PS O-36:1

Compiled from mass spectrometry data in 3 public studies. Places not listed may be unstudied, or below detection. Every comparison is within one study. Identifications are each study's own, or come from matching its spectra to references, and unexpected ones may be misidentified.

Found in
- frontal cortex (Homo sapiens) — 1 study
- brain (Mus musculus) — 1 study
- spinal cord (Mus musculus) — 1 study
- cultured cells (Trypanosoma brucei brucei) — 1 study

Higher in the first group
- brain of Plp1-iCKO-Myrf mice; Cre-positive (Myrf loss) vs Cre-negative, 6 weeks after tamoxifen: 2.4x (n=3)